## Mus musculus Protein unc-50 homolog (Unc50)

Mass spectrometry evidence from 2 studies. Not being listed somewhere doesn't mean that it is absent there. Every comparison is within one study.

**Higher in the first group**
splenic follicular B cells from mice, sorted and activated in culture with anti-IgM and IL-4 for 24 h | Myc knockout vs control | 1.6× (n=3)

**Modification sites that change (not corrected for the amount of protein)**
S10 phosphorylation (Q9CQ61): ULK1/ULK2 double knockout mouse embryonic fibroblasts | human ULK1 re-expression vs vector control, both starved in HBSS | 6× higher (n=5)
S9 phosphorylation (Q9CQ61): ULK1/ULK2 double knockout mouse embryonic fibroblasts | human ULK1 re-expression vs vector control, both starved in HBSS | 5.1× higher (n=5)